Proteins in the largest size-exclusion subpopulation of human cardiac progenitor cell small extracellular vesicles (1 to 330 of 1321)

Small extracellular vesicles were isolated from the serum-free conditioned medium of cultured human cardiac progenitor cells. They were then separated by size-exclusion chromatography into three pools by particle size. This page covers the earliest-eluting pool, which contains the largest vesicles.

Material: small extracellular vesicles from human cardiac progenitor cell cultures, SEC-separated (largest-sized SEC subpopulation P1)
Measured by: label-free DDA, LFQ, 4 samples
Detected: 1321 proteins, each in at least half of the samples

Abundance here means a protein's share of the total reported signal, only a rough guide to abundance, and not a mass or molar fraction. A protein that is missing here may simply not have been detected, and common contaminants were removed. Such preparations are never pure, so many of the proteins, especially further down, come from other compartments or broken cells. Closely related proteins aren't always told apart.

| gene name | name | share (%) | found in |
| --- | --- | --- | --- |
| PTX3 | Pentraxin-related protein PTX3 | 21 | 4/4 |
| COL6A3 | Collagen alpha-3(VI) chain | 5 | 4/4 |
| VCAN | Versican core protein | 4.5 | 4/4 |
| ACTG1 | Actin, cytoplasmic 2 | 3.7 | 4/4 |
| ITGB1 | Integrin beta-1 | 3.2 | 4/4 |
| ANXA2/ANXA2P2 | Annexin A2 | 1.9 | 4/4 |
| TGFBI | Transforming growth factor-beta-induced protein ig-h3 | 1.7 | 4/4 |
| ITGA2 | Integrin alpha-2 | 1.7 | 4/4 |
| EDIL3 | EGF-like repeat and discoidin I-like domain-containing protein 3 | 1.6 | 4/4 |
| HAPLN1 | Hyaluronan and proteoglycan link protein 1 | 1.5 | 4/4 |
| ANPEP | Aminopeptidase N | 1.4 | 4/4 |
| PTGFRN | Prostaglandin F2 receptor negative regulator | 1.1 | 4/4 |
| FN1 | Fibronectin | 0.97 | 4/4 |
| SLC3A2 | Amino acid transporter heavy chain SLC3A2 | 0.93 | 4/4 |
| GNAI2 | Guanine nucleotide-binding protein G(i) subunit alpha-2 | 0.88 | 4/4 |
| COL6A1 | Collagen alpha-1(VI) chain | 0.83 | 4/4 |
| MFGE8 | Lactadherin | 0.82 | 4/4 |
| GAPDH | Glyceraldehyde-3-phosphate dehydrogenase | 0.8 | 4/4 |
| GNB1 | Guanine nucleotide-binding protein G(I)/G(S)/G(T) subunit beta-1 | 0.75 | 4/4 |
| POSTN | Periostin | 0.7 | 4/4 |
| ENO1 | Alpha-enolase | 0.68 | 4/4 |
| SDCBP | Syntenin-1 | 0.66 | 4/4 |
| EEF2 | Elongation factor 2 | 0.64 | 4/4 |
| C3 | Complement C3 | 0.64 | 4/4 |
| CD81 | CD81 antigen | 0.62 | 4/4 |
| ITGA3 | Integrin alpha-3 | 0.6 | 4/4 |
| HSPA8 | Heat shock cognate 71 kDa protein | 0.6 | 4/4 |
| PXDN | Peroxidasin homolog | 0.57 | 4/4 |
| PDCD6IP | Programmed cell death 6-interacting protein | 0.55 | 4/4 |
| PKM | Pyruvate kinase PKM | 0.53 | 4/4 |
| THBS1 | Thrombospondin-1 | 0.53 | 4/4 |
| ATP1A1 | Sodium/potassium-transporting ATPase subunit alpha-1 | 0.5 | 4/4 |
| SERPINE1 | Plasminogen activator inhibitor 1 | 0.49 | 4/4 |
| NT5E | 5'-nucleotidase | 0.49 | 4/4 |
| MSN | Moesin | 0.47 | 4/4 |
| EFEMP1 | EGF-containing fibulin-like extracellular matrix protein 1 | 0.46 | 4/4 |
| COL6A2 | Collagen alpha-2(VI) chain | 0.43 | 4/4 |
| ANXA6 | Annexin A6 | 0.43 | 4/4 |
| GNB2 | Guanine nucleotide-binding protein G(I)/G(S)/G(T) subunit beta-2 | 0.42 | 4/4 |
| BGN | Biglycan | 0.42 | 4/4 |
| LGALS1 | Galectin-1 | 0.42 | 4/4 |
| ITGA5 | Integrin alpha-5 | 0.41 | 4/4 |
| TUBB4B | Tubulin beta-4B chain | 0.4 | 4/4 |
| EEF1A1/EEF1A1P5/EEF1A2 | Elongation factor 1-alpha 1 | 0.4 | 4/4 |
| ANXA5 | Annexin A5 | 0.4 | 4/4 |
| STOM | Stomatin | 0.39 | 4/4 |
| RAP1B/RAP1BL | Ras-related protein Rap-1b | 0.38 | 4/4 |
| TLN1 | Talin-1 | 0.37 | 4/4 |
| CFL1 | Cofilin-1 | 0.37 | 4/4 |
| TUBA1A/TUBA3D/TUBA3C | Tubulin alpha-1A chain | 0.36 | 4/4 |
| PPIA | Peptidyl-prolyl cis-trans isomerase A | 0.36 | 4/4 |
| HTRA1 | Serine protease HTRA1 | 0.35 | 4/4 |
| ITGAV | Integrin alpha-V | 0.35 | 4/4 |
| YWHAZ | 14-3-3 protein zeta/delta | 0.35 | 4/4 |
| ACTA1/ACTC1 | Actin, alpha skeletal muscle | 0.35 | 4/4 |
| CD59 | CD59 glycoprotein | 0.32 | 4/4 |
| SLC44A1 | Choline transporter-like protein 1 | 0.31 | 4/4 |
| HSP90AB1 | Heat shock protein HSP 90-beta | 0.3 | 4/4 |
| COL1A1 | Collagen alpha-1(I) chain | 0.3 | 4/4 |
| SLC1A5 | Neutral amino acid transporter B(0) | 0.29 | 4/4 |
| ANXA1 | Annexin A1 | 0.28 | 4/4 |
| PLXNB2 | Plexin-B2 | 0.28 | 4/4 |
| YWHAE | 14-3-3 protein epsilon | 0.27 | 4/4 |
| CTNNA1 | Catenin alpha-1 | 0.27 | 4/4 |
| EMILIN1 | EMILIN-1 | 0.26 | 4/4 |
| HAPLN3 | Hyaluronan and proteoglycan link protein 3 | 0.26 | 4/4 |
| ENG | Endoglin | 0.25 | 4/4 |
| VIM | Vimentin | 0.25 | 4/4 |
| SRPX | Sushi repeat-containing protein SRPX | 0.24 | 4/4 |
| MME | Neprilysin | 0.24 | 4/4 |
| B4GALT1 | Beta-1,4-galactosyltransferase 1 | 0.24 | 4/4 |
| UBC/UBB/UBA52 | Polyubiquitin-C | 0.23 | 4/4 |
| COL1A2 | Collagen alpha-2(I) chain | 0.23 | 4/4 |
| PFN1 | Profilin-1 | 0.23 | 4/4 |
| EHD1 | EH domain-containing protein 1 | 0.22 | 4/4 |
| COL12A1 | Collagen alpha-1(XII) chain | 0.22 | 4/4 |
| LDHA | L-lactate dehydrogenase A chain | 0.22 | 4/4 |
| EHD4 | EH domain-containing protein 4 | 0.21 | 4/4 |
| CD44 | CD44 antigen | 0.21 | 4/4 |
| CLIC1 | Chloride intracellular channel protein 1 | 0.21 | 4/4 |
| QSOX1 | Sulfhydryl oxidase 1 | 0.2 | 4/4 |
| CALM3/CALM2/CALM1 | Calmodulin-3 | 0.19 | 4/4 |
| MYH9 | Myosin-9 | 0.18 | 4/4 |
| ALDOA | Fructose-bisphosphate aldolase A | 0.18 | 4/4 |
| RHOA | Transforming protein RhoA | 0.18 | 4/4 |
| BSG | Basigin | 0.17 | 4/4 |
| GDI2 | Rab GDP dissociation inhibitor beta | 0.17 | 4/4 |
| RALA | Ras-related protein Ral-A | 0.17 | 4/4 |
| EHD2 | EH domain-containing protein 2 | 0.16 | 4/4 |
| EZR | Ezrin | 0.16 | 4/4 |
| TPI1 | Triosephosphate isomerase | 0.16 | 4/4 |
| CD9 | CD9 antigen | 0.16 | 4/4 |
| CLIC4 | Chloride intracellular channel protein 4 | 0.16 | 4/4 |
| SSC5D | Soluble scavenger receptor cysteine-rich domain-containing protein SSC5D | 0.16 | 4/4 |
| ADAM10 | Disintegrin and metalloproteinase domain-containing protein 10 | 0.16 | 4/4 |
| GNG12 | Guanine nucleotide-binding protein G(I)/G(S)/G(O) subunit gamma-12 | 0.15 | 4/4 |
| FLNA | Filamin-A | 0.15 | 4/4 |
| LTBP1 | Latent-transforming growth factor beta-binding protein 1 | 0.15 | 4/4 |
| PLOD2 | Procollagen-lysine,2-oxoglutarate 5-dioxygenase 2 | 0.15 | 4/4 |
| PDGFRB | Platelet-derived growth factor receptor beta | 0.14 | 4/4 |
| PGK1 | Phosphoglycerate kinase 1 | 0.14 | 4/4 |
| NRP1 | Neuropilin-1 | 0.14 | 4/4 |
| VCL | Vinculin | 0.14 | 4/4 |
| MCAM | Cell surface glycoprotein MUC18 | 0.14 | 4/4 |
| PLOD1 | Procollagen-lysine,2-oxoglutarate 5-dioxygenase 1 | 0.14 | 4/4 |
| ALCAM | CD166 antigen | 0.13 | 4/4 |
| CTNND1 | Catenin delta-1 | 0.13 | 4/4 |
| GNAS | Guanine nucleotide-binding protein G(s) subunit alpha isoforms XLas | 0.13 | 4/4 |
| GNB4 | Guanine nucleotide-binding protein subunit beta-4 | 0.13 | 4/4 |
| CDC42 | Cell division control protein 42 homolog | 0.13 | 4/4 |
| SLC39A14 | Metal cation symporter ZIP14 | 0.13 | 4/4 |
| COL4A2 | Collagen alpha-2(IV) chain | 0.12 | 4/4 |
| CACNA2D1 | Voltage-dependent calcium channel subunit alpha-2/delta-1 | 0.12 | 4/4 |
| EPHA2 | Ephrin type-A receptor 2 | 0.12 | 4/4 |
| RAC2 | Ras-related C3 botulinum toxin substrate 2 | 0.12 | 4/4 |
| CNP | 2',3'-cyclic-nucleotide 3'-phosphodiesterase | 0.12 | 4/4 |
| PECAM1 | Platelet endothelial cell adhesion molecule | 0.12 | 4/4 |
| RAB1B | Ras-related protein Rab-1B | 0.11 | 4/4 |
| GSTP1 | Glutathione S-transferase P | 0.11 | 4/4 |
| RFTN1 | Raftlin | 0.11 | 4/4 |
| TMSB4X | Thymosin beta-4 | 0.11 | 4/4 |
| ATP2B4 | Plasma membrane calcium-transporting ATPase 4 | 0.11 | 4/4 |
| WDR1 | WD repeat-containing protein 1 | 0.11 | 4/4 |
| BASP1 | Brain acid soluble protein 1 | 0.11 | 4/4 |
| NRAS | GTPase NRas | 0.11 | 4/4 |
| YWHAG | 14-3-3 protein gamma | 0.11 | 4/4 |
| LAMB1 | Laminin subunit beta-1 | 0.11 | 4/4 |
| FBN1 | Fibrillin-1 | 0.11 | 4/4 |
| B2M | Beta-2-microglobulin | 0.11 | 4/4 |
| MMP2 | 72 kDa type IV collagenase | 0.1 | 4/4 |
| GNA11 | Guanine nucleotide-binding protein subunit alpha-11 | 0.1 | 4/4 |
| EIF4A1 | Eukaryotic initiation factor 4A-I | 0.1 | 4/4 |
| HSP90AA1 | Heat shock protein HSP 90-alpha | 0.097 | 4/4 |
| CCT4 | T-complex protein 1 subunit delta | 0.097 | 4/4 |
| TTYH3 | Protein tweety homolog 3 | 0.097 | 4/4 |
| EPHB2 | Ephrin type-B receptor 2 | 0.096 | 4/4 |
| CTNNB1 | Catenin beta-1 | 0.096 | 4/4 |
| RRAS | Ras-related protein R-Ras | 0.094 | 4/4 |
| HSPG2 | Basement membrane-specific heparan sulfate proteoglycan core protein | 0.094 | 4/4 |
| JUP | Junction plakoglobin | 0.093 | 4/4 |
| CAP1 | Adenylyl cyclase-associated protein 1 | 0.092 | 4/4 |
| FAT1 | Protocadherin Fat 1 | 0.09 | 4/4 |
| THBS2 | Thrombospondin-2 | 0.089 | 4/4 |
| VAT1 | Synaptic vesicle membrane protein VAT-1 homolog | 0.088 | 4/4 |
| YWHAB | 14-3-3 protein beta/alpha | 0.087 | 4/4 |
| TUBB | Tubulin beta chain | 0.084 | 4/4 |
| YWHAQ | 14-3-3 protein theta | 0.083 | 4/4 |
| ITGB3 | Integrin beta-3 | 0.082 | 4/4 |
| MYOF | Myoferlin | 0.081 | 4/4 |
| YES1 | Tyrosine-protein kinase Yes | 0.081 | 4/4 |
| ITGA4 | Integrin alpha-4 | 0.081 | 4/4 |
| PLXNA1 | Plexin-A1 | 0.081 | 4/4 |
| LIPG | Endothelial lipase | 0.08 | 4/4 |
| GNAI3 | Guanine nucleotide-binding protein G(i) subunit alpha-3 | 0.079 | 4/4 |
| NAMPT | Nicotinamide phosphoribosyltransferase | 0.079 | 4/4 |
| RAC1/RAC3 | Ras-related C3 botulinum toxin substrate 1 | 0.079 | 4/4 |
| ITGB5 | Integrin beta-5 | 0.079 | 4/4 |
| NIBAN2 | Protein Niban 2 | 0.077 | 4/4 |
| RAB7A | Ras-related protein Rab-7a | 0.075 | 4/4 |
| CLTC | Clathrin heavy chain 1 | 0.074 | 4/4 |
| LAMC1 | Laminin subunit gamma-1 | 0.074 | 4/4 |
| PRDX6 | Peroxiredoxin-6 | 0.073 | 4/4 |
| BRWD1 | Bromodomain and WD repeat-containing protein 1 | 0.073 | 3/4 |
| GGT5 | Glutathione hydrolase 5 proenzyme | 0.073 | 4/4 |
| LGALS3BP | Galectin-3-binding protein | 0.073 | 4/4 |
| AGRN | Agrin | 0.073 | 4/4 |
| TMSB10 | Thymosin beta-10 | 0.072 | 4/4 |
| SNAP23 | Synaptosomal-associated protein 23 | 0.072 | 4/4 |
| AHNAK | Neuroblast differentiation-associated protein AHNAK | 0.072 | 4/4 |
| ADGRE5 | Adhesion G protein-coupled receptor E5 | 0.07 | 4/4 |
| MMP14 | Matrix metalloproteinase-14 | 0.069 | 4/4 |
| ANXA11 | Annexin A11 | 0.067 | 4/4 |
| PRDX1 | Peroxiredoxin-1 | 0.067 | 4/4 |
| ITGA6 | Integrin alpha-6 | 0.066 | 4/4 |
| MARCKS | Myristoylated alanine-rich C-kinase substrate | 0.066 | 4/4 |
| GJA1 | Gap junction alpha-1 protein | 0.066 | 4/4 |
| RAB11B/RAB11A | Ras-related protein Rab-11B | 0.066 | 4/4 |
| HSPA1B/HSPA1A | Heat shock 70 kDa protein 1B | 0.064 | 4/4 |
| NME2/NME2P1 | Nucleoside diphosphate kinase B | 0.064 | 4/4 |
| HLA-A | HLA class I histocompatibility antigen, A alpha chain | 0.064 | 4/4 |
| KPNB1 | Importin subunit beta-1 | 0.064 | 4/4 |
| PGAM1/PGAM2 | Phosphoglycerate mutase 1 | 0.063 | 4/4 |
| IGSF8 | Immunoglobulin superfamily member 8 | 0.063 | 4/4 |
| TSPAN9 | Tetraspanin-9 | 0.061 | 4/4 |
| CCT2 | T-complex protein 1 subunit beta | 0.061 | 4/4 |
| NNMT | Nicotinamide N-methyltransferase | 0.06 | 4/4 |
| LDHB | L-lactate dehydrogenase B chain | 0.059 | 4/4 |
| GPI | Glucose-6-phosphate isomerase | 0.059 | 4/4 |
| FARP1 | FERM, ARHGEF and pleckstrin domain-containing protein 1 | 0.058 | 4/4 |
| EIF5A/EIF5AL1/EIF5A2 | Eukaryotic translation initiation factor 5A-1 | 0.057 | 4/4 |
| ECE1 | Endothelin-converting enzyme 1 | 0.057 | 4/4 |
| HEG1 | Protein HEG homolog 1 | 0.055 | 4/4 |
| DCN | Decorin | 0.055 | 4/4 |
| EGFR | Epidermal growth factor receptor | 0.055 | 4/4 |
| ATP1B3 | Sodium/potassium-transporting ATPase subunit beta-3 | 0.055 | 4/4 |
| TUBA1B | Tubulin alpha-1B chain | 0.054 | 4/4 |
| ARHGDIA | Rho GDP-dissociation inhibitor 1 | 0.053 | 4/4 |
| TXN | Thioredoxin | 0.053 | 4/4 |
| ACSL4 | Long-chain-fatty-acid--CoA ligase 4 | 0.052 | 4/4 |
| MIF | Macrophage migration inhibitory factor | 0.052 | 4/4 |
| ACTN4 | Alpha-actinin-4 | 0.052 | 4/4 |
| SLC38A2 | Sodium-coupled neutral amino acid symporter 2 | 0.052 | 4/4 |
| SLC31A1 | High affinity copper uptake protein 1 | 0.052 | 4/4 |
| LAMP1 | Lysosome-associated membrane glycoprotein 1 | 0.052 | 4/4 |
| MYL6 | Myosin light polypeptide 6 | 0.052 | 4/4 |
| STXBP3 | Syntaxin-binding protein 3 | 0.051 | 4/4 |
| SPARC | SPARC | 0.051 | 4/4 |
| UBA1 | Ubiquitin-like modifier-activating enzyme 1 | 0.051 | 4/4 |
| CDCP1 | CUB domain-containing protein 1 | 0.05 | 4/4 |
| LTBP2 | Latent-transforming growth factor beta-binding protein 2 | 0.05 | 4/4 |
| TAGLN | Transgelin | 0.05 | 4/4 |
| MELTF | Melanotransferrin | 0.049 | 4/4 |
| RHOG | Rho-related GTP-binding protein RhoG | 0.049 | 4/4 |
| RAB14 | Ras-related protein Rab-14 | 0.048 | 4/4 |
| ARF1/ARF3 | ADP-ribosylation factor 1 | 0.048 | 4/4 |
| PTK7 | Inactive tyrosine-protein kinase 7 | 0.048 | 4/4 |
| TAGLN2 | Transgelin-2 | 0.048 | 4/4 |
| CCT6A | T-complex protein 1 subunit zeta | 0.048 | 4/4 |
| RRAS2 | Ras-related protein R-Ras2 | 0.048 | 4/4 |
| MAP4K4 | Mitogen-activated protein kinase kinase kinase kinase 4 | 0.047 | 4/4 |
| EPB41L2 | Band 4.1-like protein 2 | 0.047 | 4/4 |
| RAB35 | Ras-related protein Rab-35 | 0.046 | 4/4 |
| DSTN | Destrin | 0.046 | 4/4 |
| RAB5C | Ras-related protein Rab-5C | 0.045 | 4/4 |
| MYO1C | Unconventional myosin-Ic | 0.045 | 4/4 |
| CD55 | Complement decay-accelerating factor | 0.044 | 4/4 |
| CCT5 | T-complex protein 1 subunit epsilon | 0.044 | 4/4 |
| FAT4 | Protocadherin Fat 4 | 0.044 | 4/4 |
| CCT8 | T-complex protein 1 subunit theta | 0.044 | 4/4 |
| TGM2 | Protein-glutamine gamma-glutamyltransferase 2 | 0.043 | 4/4 |
| ITGA11 | Integrin alpha-11 | 0.042 | 4/4 |
| CCT3 | T-complex protein 1 subunit gamma | 0.042 | 4/4 |
| DIP2B | Disco-interacting protein 2 homolog B | 0.041 | 4/4 |
| RAN | GTP-binding nuclear protein Ran | 0.041 | 4/4 |
| GANAB | Neutral alpha-glucosidase AB | 0.041 | 4/4 |
| GNAQ | Guanine nucleotide-binding protein G(q) subunit alpha | 0.041 | 4/4 |
| TSPAN14 | Tetraspanin-14 | 0.041 | 4/4 |
| CD200 | OX-2 membrane glycoprotein | 0.04 | 4/4 |
| PPP2R1A | Serine/threonine-protein phosphatase 2A 65 kDa regulatory subunit A alpha isoform | 0.04 | 4/4 |
| CAPZB | F-actin-capping protein subunit beta | 0.039 | 4/4 |
| YWHAH | 14-3-3 protein eta | 0.039 | 4/4 |
| ATIC | Bifunctional purine biosynthesis protein ATIC | 0.039 | 4/4 |
| FERMT2 | Fermitin family homolog 2 | 0.039 | 4/4 |
| ADAM9 | Disintegrin and metalloproteinase domain-containing protein 9 | 0.038 | 4/4 |
| LAMA4 | Laminin subunit alpha-4 | 0.038 | 4/4 |
| NOTCH2 | Neurogenic locus notch homolog protein 2 | 0.037 | 4/4 |
| ANXA3 | Annexin A3 | 0.037 | 4/4 |
| NAPA | Alpha-soluble NSF attachment protein | 0.036 | 4/4 |
| SLC2A1 | Solute carrier family 2, facilitated glucose transporter member 1 | 0.036 | 4/4 |
| CXADR | Coxsackievirus and adenovirus receptor | 0.036 | 4/4 |
| SLC12A2 | Solute carrier family 12 member 2 | 0.035 | 4/4 |
| SRGAP2 | SLIT-ROBO Rho GTPase-activating protein 2 | 0.035 | 4/4 |
| RPLP0/RPLP0P6 | Large ribosomal subunit protein uL10 | 0.035 | 4/4 |
| CSPG4 | Chondroitin sulfate proteoglycan 4 | 0.035 | 4/4 |
| CCT7 | T-complex protein 1 subunit eta | 0.034 | 4/4 |
| EVA1B | Protein eva-1 homolog B | 0.034 | 4/4 |
| TFRC | Transferrin receptor protein 1 | 0.034 | 4/4 |
| CSE1L | Exportin-2 | 0.033 | 4/4 |
| SH3BP4 | SH3 domain-binding protein 4 | 0.033 | 4/4 |
| S100A11 | Protein S100-A11 | 0.033 | 4/4 |
| PLTP | Phospholipid transfer protein | 0.033 | 4/4 |
| IQGAP1 | Ras GTPase-activating-like protein IQGAP1 | 0.033 | 4/4 |
| PLS3 | Plastin-3 | 0.033 | 4/4 |
| PPP1CA | Serine/threonine-protein phosphatase PP1-alpha catalytic subunit | 0.032 | 4/4 |
| RDX | Radixin | 0.032 | 4/4 |
| LRP1 | Prolow-density lipoprotein receptor-related protein 1 | 0.032 | 4/4 |
| NECTIN2 | Nectin-2 | 0.032 | 4/4 |
| TNC | Tenascin | 0.032 | 4/4 |
| PLAUR | Urokinase plasminogen activator surface receptor | 0.032 | 4/4 |
| RHOC | Rho-related GTP-binding protein RhoC | 0.031 | 4/4 |
| S100A6 | Protein S100-A6 | 0.031 | 4/4 |
| NID1 | Nidogen-1 | 0.031 | 4/4 |
| HSPA5 | Endoplasmic reticulum chaperone BiP | 0.031 | 4/4 |
| GNA13 | Guanine nucleotide-binding protein subunit alpha-13 | 0.03 | 4/4 |
| CPNE3 | Copine-3 | 0.03 | 4/4 |
| THY1 | Thy-1 membrane glycoprotein | 0.03 | 4/4 |
| SERPINE2 | Glia-derived nexin | 0.03 | 4/4 |
| DPYSL3 | Dihydropyrimidinase-related protein 3 | 0.03 | 4/4 |
| GLIPR2 | Golgi-associated plant pathogenesis-related protein 1 | 0.03 | 4/4 |
| UBE2D2/UBE2D3 | Ubiquitin-conjugating enzyme E2 D2 | 0.03 | 4/4 |
| RAP2B | Ras-related protein Rap-2b | 0.029 | 4/4 |
| EFEMP2 | EGF-containing fibulin-like extracellular matrix protein 2 | 0.029 | 4/4 |
| PLSCR3 | Phospholipid scramblase 3 | 0.029 | 4/4 |
| ANXA4 | Annexin A4 | 0.028 | 4/4 |
| TCP1 | T-complex protein 1 subunit alpha | 0.028 | 4/4 |
| PFKP | ATP-dependent 6-phosphofructokinase, platelet type | 0.028 | 4/4 |
| G6PD | Glucose-6-phosphate 1-dehydrogenase | 0.028 | 4/4 |
| RPSA | Small ribosomal subunit protein uS2 | 0.028 | 4/4 |
| SLC16A1 | Monocarboxylate transporter 1 | 0.028 | 4/4 |
| ARHGDIB | Rho GDP-dissociation inhibitor 2 | 0.028 | 4/4 |
| EPB41L3 | Band 4.1-like protein 3 | 0.028 | 4/4 |
| ZDHHC5 | Palmitoyltransferase ZDHHC5 | 0.028 | 4/4 |
| ILK | Scaffold protein ILK | 0.027 | 4/4 |
| RAB1A | Ras-related protein Rab-1A | 0.027 | 4/4 |
| PAICS | Bifunctional phosphoribosylaminoimidazole carboxylase/phosphoribosylaminoimidazole succinocarboxamide synthetase | 0.027 | 4/4 |
| PLXND1 | Plexin-D1 | 0.027 | 4/4 |
| TPT1 | Translationally-controlled tumor protein | 0.027 | 4/4 |
| ICAM1 | Intercellular adhesion molecule 1 | 0.027 | 4/4 |
| CD109 | CD109 antigen | 0.026 | 4/4 |
| EFNB1 | Ephrin-B1 | 0.026 | 4/4 |
| RAB6A/RAB6B | Ras-related protein Rab-6A | 0.026 | 4/4 |
| RAP2C | Ras-related protein Rap-2c | 0.026 | 4/4 |
| CAPZA1 | F-actin-capping protein subunit alpha-1 | 0.026 | 4/4 |
| B4GALT5 | Beta-1,4-galactosyltransferase 5 | 0.026 | 4/4 |
| FMNL1 | Formin-like protein 1 | 0.025 | 4/4 |
| SPTBN1 | Spectrin beta chain, non-erythrocytic 1 | 0.025 | 4/4 |
| DLG1 | Disks large homolog 1 | 0.025 | 4/4 |
| MFAP2 | Microfibrillar-associated protein 2 | 0.025 | 4/4 |
| TPBG | Trophoblast glycoprotein | 0.025 | 4/4 |
| S100A10 | Protein S100-A10 | 0.025 | 4/4 |
| CXCL6 | C-X-C motif chemokine 6 | 0.025 | 4/4 |
| TGFB1 | Transforming growth factor beta-1 proprotein | 0.025 | 4/4 |
| RAB34 | Ras-related protein Rab-34 | 0.025 | 4/4 |
| TKT | Transketolase | 0.025 | 4/4 |
| CDH2 | Cadherin-2 | 0.025 | 4/4 |
| WNT5A | Protein Wnt-5a | 0.024 | 4/4 |
| GNAI1 | Guanine nucleotide-binding protein G(i) subunit alpha-1 | 0.024 | 4/4 |
| DYNC1H1 | Cytoplasmic dynein 1 heavy chain 1 | 0.024 | 4/4 |
| ATP6AP2 | Renin receptor | 0.024 | 4/4 |
| PDCD6 | Programmed cell death protein 6 | 0.024 | 4/4 |
| SLC39A10 | Zinc transporter ZIP10 | 0.024 | 4/4 |
| PLEC | Plectin | 0.024 | 4/4 |
| LRRC17 | Leucine-rich repeat-containing protein 17 | 0.023 | 4/4 |
| IPO5 | Importin-5 | 0.023 | 4/4 |
| HYOU1 | Hypoxia up-regulated protein 1 | 0.023 | 4/4 |
| TNFAIP6 | Tumor necrosis factor-inducible gene 6 protein | 0.023 | 4/4 |
| RAB13 | Ras-related protein Rab-13 | 0.023 | 4/4 |
| F11R | Junctional adhesion molecule A | 0.023 | 4/4 |
| SLC16A3 | Monocarboxylate transporter 4 | 0.023 | 4/4 |
| NPEPPS | Puromycin-sensitive aminopeptidase | 0.023 | 4/4 |

Pentraxin-related protein PTX3 stands out at the top. It is followed by matrix proteins and a set of plasma-membrane proteins: integrins beta-1, alpha-2, alpha-3 and alpha-5, annexin A2, SLC3A2, aminopeptidase N and CD73 (NT5E). This membrane character fits vesicles that bud from the cell surface, although some of the matrix proteins may be co-isolated rather than carried inside.